**Petiole proteome of Gamay grapevines (Vitis vinifera) infected with Grapevine red blotch virus compared with healthy vines**

Petioles of mature leaves were collected from field-grown Gamay grapevines, some infected with Grapevine red blotch virus and some not. The proteomes were compared by label-free shotgun proteomics. Grapevine red blotch virus is a geminivirus that causes leaf reddening and poor fruit ripening. Both groups also carried Grapevine rupestris stem pitting-associated virus.

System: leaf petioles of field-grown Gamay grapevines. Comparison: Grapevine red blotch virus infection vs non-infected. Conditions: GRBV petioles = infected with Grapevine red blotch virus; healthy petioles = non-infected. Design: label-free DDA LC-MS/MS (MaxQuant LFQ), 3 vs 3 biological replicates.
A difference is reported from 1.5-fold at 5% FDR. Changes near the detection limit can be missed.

Of 3842 proteins compared, 32 were higher and 29 lower in “GRBV petioles” than in “healthy petioles”.

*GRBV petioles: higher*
- Aspergillus nuclease S1 (VIT_01s0011g03670) [D7T937]; 19-fold, 3/3 agree, q=0.01
- Chalcone synthase (CHS3) [Q8W3P6]; 7.2-fold, 3/3 agree, q=0.05
- Peroxidase (VIT_11s0016g05320) [D7TC15]; 5.3-fold, 3/3 agree, q=0.006
- Aminoacyl-tRNA synthetase class II (D/K/N) domain-containing protein (VIT_00s2558g00010) [F6GZI7]; 4.2-fold, 3/3 agree, q=0.05
- Eukaryotic translation initiation factor 3 subunit A (VIT_14s0060g01630) [F6I4Q7]; 4.2-fold, 3/3 agree, q=0.03
- X8 domain-containing protein (VIT_03s0017g02240) [D7TUG7]; 3.6-fold, 3/3 agree, q=0.03
- Subtilisin-like protease SBT1.8 (VIT_11s0016g00960) [F6HGS6]; 3.3-fold, 3/3 agree, q=0.02
- Sucrose synthase (VIT_07s0005g00750) [A5C6H7]; 3.2-fold, 3/3 agree, q=0.03
- Mitochondrial import receptor subunit TOM40-1 (VIT_03s0097g00590) [D7TY71]; 3-fold, 3/3 agree, q=0.05
- Chalcone synthase (CHS2) [Q8W3P5]; 3-fold, 3/3 agree, q=0.05
- Cell division cycle protein 48-like (VIT_08s0040g01480) [D7TQP5]; 2.8-fold, 3/3 agree, q=0.02
- UDP-glucose 6-dehydrogenase (VITISV_020300) [A5AVX9]; 2.7-fold, 3/3 agree, q=0.03
- Peptidylprolyl isomerase (VIT_08s0007g01460) [D7THE7]; 2.7-fold, 2/2 agree, q=0.05
- Glyceraldehyde-3-phosphate dehydrogenase (VIT_01s0010g02460) [F6HG44]; 2.7-fold, 3/3 agree, q=0.05
- Heat shock cognate 70 kDa protein (VIT_08s0007g00130) [F6HLD8]; 2.6-fold, 3/3 agree, q=0.04
- AAA+ ATPase domain-containing protein (VIT_09s0002g00170) [D7TZI9]; 2.4-fold, 3/3 agree, q=0.03
- DUF642 domain-containing protein (VITISV_002505) [F6HKZ2]; 2.4-fold, 3/3 agree, q=0.03
- Chorismate synthase (VIT_13s0019g04190) [D7TMA3]; 2.3-fold, 3/3 agree, q=0.05
- Small ribosomal subunit protein uS15 N-terminal domain-containing protein (VIT_16s0022g01590) [D7T238]; 2.3-fold, 3/3 agree, q=0.05
- Serine/threonine-protein phosphatase 2A 55 kDa regulatory subunit B (VIT_09s0002g02470) [F6HY34]; 2.2-fold, 3/3 agree, q=0.05
- acetate--CoA ligase (VITISV_019712) [D7SVD4]; 2.2-fold, 3/3 agree, q=0.05
- Naringenin,2-oxoglutarate 3-dioxygenase (F3H) [P41090]; 2.2-fold, 3/3 agree, q=0.05
- Arf-GAP domain-containing protein (VIT_08s0007g00010) [F6HLG9]; 2.2-fold, 3/3 agree, q=0.05
- Patatin (VIT_07s0005g01840) [D7U2L7]; 2.2-fold, 3/3 agree, q=0.03
- Dirigent protein (VIT_08s0007g06910) [F6HLG3]; 2.2-fold, 3/3 agree, q=0.05
- Signal recognition particle 54 kDa protein (VIT_09s0002g07290) [F6HXF7]; 2-fold, 3/3 agree, q=0.05
- dynamin GTPase (VIT_12s0035g01740) [D7TGM4]; 2-fold, 3/3 agree, q=0.05
- methylmalonate-semialdehyde dehydrogenase (CoA acylating) (VIT_03s0132g00200) [D7TFV8]; 1.9-fold, 3/3 agree, q=0.05
- Adenylyl cyclase-associated protein (VIT_03s0063g02500) [D7TQ10]; 1.9-fold, 3/3 agree, q=0.04
- aldehyde dehydrogenase (NAD(+)) (VIT_14s0066g01550) [D7TWS2]; 1.8-fold, 3/3 agree, q=0.05
- Catalase (VIT_04s0044g00020) [F6I0K4]; 1.7-fold, 3/3 agree, q=0.05
- Chaperonin CPN60-2, mitochondrial (VIT_05s0051g00340) [D7TS57]; 1.6-fold, 3/3 agree, q=0.05

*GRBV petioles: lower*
- beta-aspartyl-peptidase (VIT_18s0001g09910) [A5C3M5]; 6.1-fold, 3/3 agree, q=0.03
- GDSL esterase/lipase APG (VIT_09s0002g03140) [A5BE55]; 6-fold, 3/3 agree, q=0.05
- Pectin acetylesterase (VIT_05s0020g01110) [F6HE55]; 5.1-fold, 3/3 agree, q=0.05
- Bifunctional inhibitor/plant lipid transfer protein/seed storage helical domain-containing protein (VITISV_027707) [A5AQG3]; 3.9-fold, 3/3 agree, q=0.05
- Uncharacterized protein (VIT_09s0002g01690) [D7TZW2]; 3.6-fold, 3/3 agree, q=0.03
- FAD-binding PCMH-type domain-containing protein (VITISV_003752) [A5BZS1]; 3.5-fold, 3/3 agree, q=0.03
- PIFI-like Ig-like domain-containing protein (VIT_09s0002g06980) [D7U138]; 3.4-fold, 3/3 agree, q=0.03
- Uncharacterized protein (VIT_05s0077g00790) [F6H717]; 3.2-fold, 2/2 agree, q=0.05
- Cell wall hydroxyproline-rich glycoprotein (VIT_11s0016g04190) [F6HH37]; 2.8-fold, 3/3 agree, q=0.05
- Alpha-L-fucosidase 2 (VIT_03s0091g00240) [F6H6A1]; 2.8-fold, 3/3 agree, q=0.05
- Peroxidase (VIT_06s0004g01180) [F6GUF3]; 2.8-fold, 3/3 agree, q=0.03
- Rapid ALkalinization Factor (VIT_14s0068g00160) [A5B0H0]; 2.6-fold, 3/3 agree, q=0.05
- Photosystem II 5 kDa protein, chloroplastic (VIT_13s0064g00670) [A5C2N1]; 2.6-fold, 3/3 agree, q=0.05
- Bifunctional inhibitor/plant lipid transfer protein/seed storage helical domain-containing protein (VIT_13s0019g02690) [D7TML8]; 2.6-fold, 3/3 agree, q=0.05
- Beta-galactosidase (VIT_11s0016g00680) [D7TCB5]; 2.6-fold, 3/3 agree, q=0.05
- Pectinesterase (VIT_11s0016g00300) [F6HGZ2]; 2.5-fold, 3/3 agree, q=0.05
- Peroxidase (VIT_18s0001g06840) [F6H0Z0]; 2.4-fold, 3/3 agree, q=0.05
- Glycolipid transfer protein domain-containing protein (VIT_11s0052g00260) [F6GXJ3]; 2.4-fold, 3/3 agree, q=0.05
- FAD-binding PCMH-type domain-containing protein (VIT_10s0003g05390) [F6HM00]; 2.3-fold, 3/3 agree, q=0.05
- Rhodanese-like domain-containing protein 11, chloroplastic (VIT_17s0000g09620) [D7SHF7]; 2.3-fold, 3/3 agree, q=0.05
- Myosin-17 (VIT_09s0002g01910) [F6HY06]; 2.2-fold, 3/3 agree, q=0.05
- Pectinesterase inhibitor domain-containing protein (VIT_11s0016g00590) [F6HGM6]; 2-fold, 3/3 agree, q=0.05
- Neutral ceramidase (VIT_08s0007g01680) [D7THC6]; 2-fold, 3/3 agree, q=0.05
- Succinate dehydrogenase assembly factor 2, mitochondrial (VIT_00s0283g00060) [F6HWL4]; 1.9-fold, 3/3 agree, q=0.05
- Uncharacterized protein (VITISV_037578) [A5C5V6]; 1.8-fold, 3/3 agree, q=0.04
- glucan endo-1,3-beta-D-glucosidase (g1) [F6HLL8]; 1.8-fold, 3/3 agree, q=0.05
- HMA domain-containing protein (VIT_13s0074g00770) [D7UBY5]; 1.7-fold, 3/3 agree, q=0.05
- Plasma membrane-associated cation-binding protein 1 (VIT_01s0011g00560) [A5B3K2]; 1.7-fold, 3/3 agree, q=0.05
- ATP synthase subunit d, mitochondrial (VIT_13s0019g03860) [A5AY42]; 1.6-fold, 3/3 agree, q=0.05

Infected petioles have more of the flavonoid pathway enzymes chalcone synthase (two isoforms) and flavanone 3-hydroxylase, which fits a defence response and the red pigmentation of the disease. Several cell-wall proteins are lower, including pectin acetylesterase, a pectinesterase, a beta-galactosidase and a hydroxyproline-rich glycoprotein. Each group comprises different field vines, so some differences may reflect the individual plants.